## Homo sapiens RBPJ Recombining binding protein suppressor of hairless [Q06330] (entries 1 to 238 of 477)

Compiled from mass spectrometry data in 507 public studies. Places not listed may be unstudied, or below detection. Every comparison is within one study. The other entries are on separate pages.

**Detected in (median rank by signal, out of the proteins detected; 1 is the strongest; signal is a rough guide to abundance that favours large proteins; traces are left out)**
• NT2-D1 cells	no. 310 of 4800 (1 study)
• prostate cancer cells	no. 1100 of 9600 (1 study)
• CHP-212 cells	no. 580 of 1900 (1 study)
• KCNR cells	no. 1300 of 8700 (1 study)
• MAST109 cells	no. 1400 of 8700 (1 study)
• Mast97 cells	no. 1500 of 8700 (1 study)
• cortical plate	no. 820 of 2600 (1 study)
• osteosarcoma cells	no. 1500 of 7100 (1 study)
• CD8+ T cell clones	no. 940 of 2800 (1 study)
• neural progenitor cells	no. 1600 of 7300 (3 studies, 1500 to 3300)
• pluripotent stem cells	no. 1400 of 5600 (1 study)
• TIG-3 cells	no. 1600 of 6700 (1 study)
• SEM cells	no. 1800 of 8100 (1 study)
• OCI cells	no. 1100 of 2900 (1 study)
• embryonic stem cells	no. 1700 of 7200 (5 studies, 1400 to 2800)
• A375R cells	no. 1600 of 5600 (1 study)
• AsPC-1 cells	no. 1700 of 6700 (1 study)
• K029A cells	no. 1800 of 6300 (1 study)
• WaGa cells (Homo sapiens with Merkel cell polyomavirus)	no. 1500 of 4200 (1 study)
• telencephalic organoids	no. 1800 of 5900 (1 study)
• HFFF2 cells (Homo sapiens with Human betaherpesvirus 5)	no. 2000 of 6800 (1 study)
• MFM223 and MDA-MB-231 cells	no. 2000 of 6900 (1 study)
• ventricular zone	no. 1200 of 2600 (1 study)
• cerebral organoids	no. 2000 of 6500 (6 studies, 1700 to 2600)
• iPSC-derived cardiomyocytes	no. 2300 of 8600 (2 studies, 660 to 3900)
• cancer cell lines	no. 2100 of 7300 (1 study)
• PeTa cells	no. 1500 of 3700 (1 study)
• induced pluripotent stem cells	no. 2300 of 7700 (15 studies, middle half 2000 to 2900)
• Merkel cell carcinoma xenograft tumor (Homo sapiens with Mus musculus)	no. 2700 of 11000 (1 study)
• MDA-MB-231-LM2 cells	no. 2000 of 5600 (1 study)
• Flp-In T-REx 293 cells	no. 2400 of 8300 (1 study)
• iPSC-derived neural cells	no. 2400 of 8300 (1 study)
• iPSC-derived macrophages	no. 2600 of 9100 (1 study)
• luminal progenitor cells	no. 2100 of 5800 (1 study)
• colon cancer cells	no. 2100 of 6100 (1 study)
• iPS cells	no. 2300 of 7100 (2 studies)
• U1 cells (Homo sapiens with Human immunodeficiency virus 1)	no. 2200 of 6400 (1 study)
• LS180 cells	no. 2800 of 11000 (1 study)
• THP-1 cells	no. 2000 of 5500 (14 studies, middle half 1600 to 2700)
• LM2 cells	no. 2400 of 7400 (1 study)
• double-positive cells	no. 2100 of 5800 (1 study)
• SK-N-BE(2) cells	no. 2200 of 6600 (2 studies, 2200 to 2300)
• fibroblasts (Homo sapiens with Human betaherpesvirus 5)	no. 2300 of 6900 (1 study)
• MOLT-4 cells	no. 2100 of 5600 (2 studies, 1900 to 2200)
• soleus muscle	no. 2100 of 5800 (1 study)
• Huh7 cells (Homo sapiens with SARS coronavirus)	no. 2200 of 6500 (1 study)
• T cells	no. 1800 of 4000 (3 studies, 140 to 2700)
• trophectoderm-like cells	no. 2700 of 8600 (1 study)
• neural stem cells	no. 2700 of 8400 (2 studies, 2200 to 3100)
• AC16 cells	no. 2300 of 6500 (2 studies, 2300 to 2400)
• ovarian clear cell carcinoma cells	no. 2300 of 6100 (1 study)
• U937 cells	no. 2300 of 6100 (4 studies, 1900 to 2900)
• T-ALL cells	no. 2600 of 7500 (1 study)
• neurons	no. 2300 of 5800 (1 study)
• cervical squamous cell carcinoma cells	no. 2400 of 6300 (1 study)
• embryoid bodies	no. 2600 of 7200 (1 study)
• RKO cells	no. 2400 of 6500 (6 studies, 2000 to 3100)
• peripheral blood AML blasts	no. 2200 of 5500 (1 study)
• myotubes	no. 1400 of 2100 (1 study)
• A375 cells	no. 2400 of 6100 (11 studies, middle half 2000 to 3400)
• MDA-MB-468 cells	no. 2800 of 8200 (2 studies)
• neuroblastoma cells	no. 1900 of 3800 (1 study)
• NCI-H1650 cells	no. 1800 of 3300 (1 study)
• Huh7 cells (Homo sapiens with Severe acute respiratory syndrome coronavirus 2)	no. 2700 of 7600 (1 study)
• A673 cells	no. 2500 of 6300 (1 study)
• AML cells	no. 2400 of 6000 (3 studies, 2100 to 3400)
• giant cell tumor of bone cells	no. 2600 of 7000 (1 study)
• Huh7 cells	no. 2700 of 7600 (7 studies, 2700 to 5000)
• PEO1 cells	no. 2500 of 6300 (1 study)
• HD-MB03 cells	no. 2100 of 4300 (2 studies, 1100 to 3000)
• 293T cells (Homo sapiens with Severe acute respiratory syndrome coronavirus 2)	no. 2800 of 7600 (1 study)
• blastocyst	no. 2400 of 5800 (1 study)
• tumor pericytes	no. 2400 of 5600 (1 study)
• NCI-H660 cells	no. 3100 of 9500 (1 study)
• PL-21 cells	no. 2400 of 5700 (1 study)
• HMC3 cells	no. 2900 of 8100 (2 studies, 2800 to 3000)
• T24 cells	no. 2900 of 7700 (2 studies, 2600 to 3200)
• MDA-MB-231 cells	no. 2400 of 5300 (26 studies, middle half 2000 to 2700)
• MD55A3 cells	no. 2900 of 7700 (1 study)
• mesenchymal stem cells	no. 2700 of 6900 (2 studies, 2200 to 3200)
• D283 Med cells	no. 3200 of 9600 (1 study)
• RD cells	no. 2900 of 7700 (2 studies, 2400 to 3400)
• SK-MEL-28 cells	no. 3400 of 11000 (1 study)
• MV4-11 cells	no. 2900 of 7400 (3 studies, 2500 to 3800)
• bone marrow mesenchymal stem cells	no. 2800 of 7100 (1 study)
• monocyte-derived macrophages	no. 2300 of 4600 (2 studies, 860 to 3600)
• IMR-90 cells	no. 2900 of 7500 (1 study)
• SNU-C5 cells (Homo sapiens with Escherichia coli)	no. 3200 of 9100 (1 study)
• memory T cells	no. 2500 of 5500 (1 study)
• blood neutrophils	no. 2200 of 4300 (4 studies, 1500 to 2800)
• 293T cells	no. 2900 of 7600 (1 study)
• RH36 cells	no. 2200 of 4300 (1 study)
• BT-474 cells	no. 3000 of 7700 (2 studies, 2800 to 3100)
• KM12 cells	no. 2800 of 6700 (1 study)
• AML blasts	no. 2600 of 5800 (2 studies, 2400 to 2700)
• NALM-6 cells	no. 3100 of 8100 (1 study)
• CD4+ T cells	no. 3000 of 7700 (2 studies, 2500 to 3500)
• choroid plexus organoids	no. 2700 of 6300 (1 study)
• iPSC-derived microglia	no. 2800 of 6700 (2 studies, 2100 to 3500)
• Ishikawa cells	no. 2800 of 6800 (1 study)
• NB1 cells	no. 3100 of 8300 (2 studies, 2800 to 3500)
• PSN1 cells	no. 3200 of 8900 (1 study)
• IGROV1 cells	no. 2500 of 5200 (1 study)
• mature monocyte-derived dendritic cells	no. 2100 of 3800 (1 study)
• Hep3B2.1-7 cells	no. 2800 of 6600 (1 study)
• MOLM-13 cells	no. 2700 of 5800 (3 studies, 2200 to 3200)
• monocyte-derived mature dendritic cells	no. 2200 of 3900 (1 study)
• H9 embryonic stem cells	no. 2400 of 4600 (1 study)
• SK-N-BE(2) cells (Homo sapiens with Human alphaherpesvirus 3)	no. 2600 of 5600 (1 study)
• SNU-C5 cells	no. 3200 of 8000 (1 study)
• HEK293A cells	no. 2300 of 4400 (1 study)
• 1321N1 cells	no. 3700 of 11000 (1 study)
• cultured cancer cells	no. 3200 of 8300 (1 study)
• OPM-2 cells	no. 3200 of 8100 (1 study)
• CD4+CCR6+ T cells	no. 2500 of 5000 (1 study)
• SUM159PT cells	no. 2700 of 5600 (5 studies, 510 to 3700)
• OVCAR-3 cells	no. 3300 of 8700 (2 studies, 3100 to 3600)
• cultured breast cell line	no. 3000 of 6900 (1 study)
• Jurkat cells	no. 2900 of 6500 (13 studies, middle half 2100 to 3600)
• HL-60 cells	no. 2700 of 5500 (4 studies, 1500 to 3300)
• peripheral blood leukemia cells	no. 2700 of 5600 (3 studies, 2400 to 2800)
• iPSC-derived neuronal cells	no. 3200 of 7600 (1 study)
• SF188 cells	no. 1900 of 2800 (1 study)
• ARPE-19 cells	no. 3300 of 8300 (1 study)
• naive pluripotent stem cells	no. 2400 of 4300 (1 study)
• low-density neutrophils	no. 2100 of 3200 (1 study)
• SH-SY5Y cells	no. 3300 of 8400 (9 studies, middle half 3100 to 4200)
• LUHMES cells	no. 2500 of 4700 (2 studies, 2300 to 2700)
• cortical organoids	no. 2600 of 4900 (3 studies, 1400 to 3000)
• induced neurons	no. 3200 of 7600 (3 studies, 1500 to 4700)
• DKFZ-BT66 cells	no. 2800 of 5700 (1 study)
• pancreatic islets	no. 2500 of 4700 (1 study)
• stem cell-derived cerebral organoids	no. 2700 of 5600 (1 study)
• THP-1 macrophages	no. 2700 of 5500 (6 studies, 1700 to 4500)
• frontal lobe	no. 2000 of 2900 (1 study)
• SK-MEL-147 cells	no. 3300 of 8000 (1 study)
• IMR-32 cells	no. 2100 of 3200 (1 study)
• T-REx-293 cells	no. 3100 of 7100 (2 studies, 3000 to 3200)
• 2102Ep cells	no. 2100 of 3200 (1 study)
• LOUCY cells	no. 2200 of 3600 (1 study)
• SaOS-2 cells	no. 3100 of 7000 (1 study)
• SNU-423 cells	no. 3000 of 6600 (1 study)
• KYSE-270 cells	no. 3400 of 8300 (1 study)
• HEK293 cells	no. 3100 of 7100 (26 studies, middle half 2600 to 3900)
• naive T cells	no. 2800 of 5400 (1 study)
• DLD-1 cells	no. 3300 of 7800 (4 studies, 1500 to 4000)
• MKL-1 cells (Homo sapiens with Merkel cell polyomavirus)	no. 2300 of 3900 (1 study)
• SU.86.86 cells	no. 3400 of 7900 (1 study)
• pancreatic cancer cells	no. 3000 of 6300 (1 study)
• HSMM-C3 cells	no. 2400 of 4100 (1 study)
• iPSC-derived astrocytes (Homo sapiens with JC polyomavirus)	no. 3300 of 7600 (1 study)
• osteoblasts	no. 3200 of 7100 (1 study)
• Huh7 cells (Homo sapiens with MERS coronavirus)	no. 3100 of 6900 (1 study)
• neutrophils	no. 2400 of 3900 (2 studies, 1600 to 3100)
• CD34+ hematopoietic stem/progenitor cells	no. 3200 of 7000 (1 study)
• NCI-H1975 cells	no. 3400 of 7900 (1 study)
• KBM-7 cells	no. 3300 of 7500 (1 study)
• synovial membrane	no. 3200 of 7000 (1 study)
• SNU-387 cells	no. 3100 of 6300 (2 studies, 2200 to 3900)
• fibroblasts	no. 3200 of 7000 (4 studies, 3000 to 4400)
• HPB-ALL cells	no. 2200 of 3200 (1 study)
• HEK293T cells	no. 3200 of 7100 (19 studies, middle half 2800 to 3700)
• SCC13 cells	no. 2500 of 4400 (1 study)
• medulloblastoma	no. 3400 of 7700 (2 studies, 2500 to 4200)
• dermal fibroblasts	no. 3000 of 6200 (4 studies, 1800 to 4000)
• U-87 MG cells	no. 3400 of 7900 (2 studies, 3200 to 3700)
• MOLT-16 cells	no. 2300 of 3400 (1 study)
• peripheral blood mononuclear cells	no. 3000 of 6100 (2 studies, 2700 to 3400)
• SKM-1 cells	no. 3000 of 6000 (1 study)
• umbilical vein endothelial cells	no. 3200 of 6500 (1 study)
• HFFF2 cells	no. 3200 of 6700 (1 study)
• NB4 cells	no. 2700 of 4900 (2 studies, 2500 to 3000)
• MRC-5 cells (Homo sapiens with Simian adenovirus Y25 with Severe acute respiratory syndrome coronavirus 2)	no. 3000 of 5900 (1 study)
• mammary epithelial and breast cancer cell lines	no. 2600 of 4300 (1 study)
• pleura	no. 2900 of 5500 (1 study)
• mobilized peripheral blood CD34+ cells	no. 3600 of 8300 (1 study)
• iPSC-derived cardiomyocyte differentiation culture	no. 2600 of 4400 (1 study)
• HAP1 cells	no. 3300 of 7100 (9 studies, middle half 2600 to 4000)
• HFFF-TERT fibroblasts (Homo sapiens with Human betaherpesvirus 5)	no. 3300 of 7000 (2 studies, 2600 to 4000)
• iPSC-derived neurons	no. 3300 of 6900 (3 studies, 2500 to 3800)
• BLM cells	no. 3500 of 7700 (1 study)
• mesangial cells	no. 3300 of 6800 (1 study)
• GP2d cells	no. 3300 of 6700 (1 study)
• BT-549 cells	no. 3400 of 7200 (2 studies, 3300 to 3500)
• HEL cells	no. 3000 of 5500 (1 study)
• T2 cells	no. 2700 of 4700 (1 study)
• germinal vesicle oocytes	no. 3100 of 6000 (1 study)
• HCT116 cells	no. 3300 of 7000 (12 studies, middle half 2900 to 3600)
• Ewing sarcoma xenograft tumors (Homo sapiens with Mus musculus)	no. 3000 of 5600 (1 study)
• JeKo-1 cells	no. 3000 of 5500 (1 study)
• ES-2 cells	no. 2800 of 4800 (1 study)
• meibomian gland carcinoma cells	no. 2500 of 3800 (1 study)
• RC-K8 cells	no. 3600 of 7800 (1 study)
• BE(2)-C cells	no. 3500 of 7400 (1 study)
• PLB-985 cells	no. 3100 of 5900 (1 study)
• OCI-AML2 cells	no. 3200 of 6100 (1 study)
• foreskin fibroblasts	no. 3500 of 7200 (1 study)
• LX-2 cells	no. 3500 of 7300 (2 studies, 2400 to 4600)
• leukemic stem/progenitor cells	no. 3600 of 7800 (1 study)
• H460 cells	no. 3300 of 6500 (1 study)
• LP-1 cells	no. 3700 of 8100 (1 study)
• MEL202 R625G-DEG cells	no. 3700 of 7900 (1 study)
• SK-BR-3 cells	no. 3100 of 5600 (1 study)
• THP-1 cells (Homo sapiens with Semliki Forest virus)	no. 2900 of 4900 (1 study)
• EBC-1 cells	no. 3500 of 7100 (1 study)
• Ramos cells	no. 3400 of 6600 (3 studies, 2400 to 4200)
• MRC-5 cells	no. 3200 of 5900 (1 study)
• proximal tubular epithelial cells	no. 3300 of 6400 (1 study)
• OCI-AML5 cells	no. 3200 of 5900 (1 study)
• EGI-1 cells	no. 3200 of 5800 (1 study)
• Panc 10.05 cells	no. 3100 of 5500 (1 study)
• A2780 cells	no. 3600 of 7300 (3 studies, 2500 to 5400)
• SCaBER cells	no. 3100 of 5400 (1 study)
• monocyte-derived mature dendritic cells (Homo sapiens with Human alphaherpesvirus 1)	no. 2700 of 3900 (1 study)
• MCF7 and T47D cells	no. 3700 of 7400 (1 study)
• QBI-293 cells	no. 3500 of 7000 (1 study)
• EOL-1 cells	no. 3300 of 5900 (1 study)
• monocyte-derived mature dendritic cells (Homo sapiens with Human alphaherpesvirus 2)	no. 2700 of 3900 (1 study)
• NCI-H929 cells	no. 4000 of 8500 (1 study)
• glioma stem cells	no. 4000 of 8500 (2 studies, 3700 to 4300)
• intermediate monocytes	no. 2800 of 4100 (1 study)
• HPAC cells	no. 3400 of 6100 (1 study)
• iPSC-derived dopaminergic neurons	no. 4100 of 8800 (1 study)
• OE33 cells	no. 3200 of 5500 (1 study)
• HMy2.C1R cells	no. 3800 of 7700 (1 study)
• DKFZ-BT40 cells	no. 3300 of 5600 (1 study)
• NIH:OVCAR-3 cells	no. 3100 of 4900 (1 study)
• AC16 cells (Homo sapiens with Severe acute respiratory syndrome coronavirus 2)	no. 2900 of 4400 (1 study)
• Mono-Mac-6 cells	no. 3400 of 6000 (1 study)
• T47D cells	no. 3500 of 6200 (2 studies, 3200 to 3800)
• TT cells	no. 4000 of 8100 (1 study)
• OV231 cells	no. 3800 of 7200 (1 study)
• peripheral blood leukocytes	no. 2800 of 4100 (1 study)
• KM12C cells	no. 3700 of 6800 (1 study)
• jejunal enteroids	no. 3700 of 6700 (1 study)
• brain organoids (Homo sapiens with Oropouche virus)	no. 3300 of 5200 (1 study)
• pericytes	no. 3700 of 6500 (1 study)
• SW480 cells	no. 4100 of 8200 (4 studies, 3100 to 4600)